## hnrnpul1 (Heterogeneous nuclear ribonucleoprotein U-like 1), Danio rerio [Q1L9A1]

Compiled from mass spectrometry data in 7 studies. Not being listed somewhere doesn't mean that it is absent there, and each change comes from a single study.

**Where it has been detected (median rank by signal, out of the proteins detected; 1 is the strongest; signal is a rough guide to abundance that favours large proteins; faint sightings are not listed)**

- PAC2 cells; #550 of 6400 (1 study)
- sperm; #790 of 4700 (1 study)
- larval trunk; #910 of 5700 (1 study)
- larva; #1400 of 6000 (1 study)
- eye; #1600 of 2700 (1 study)
- ventricle; #2200 of 5000 (1 study)
- atrium; #2400 of 5300 (1 study)
- liver; #3300 of 5200 (1 study)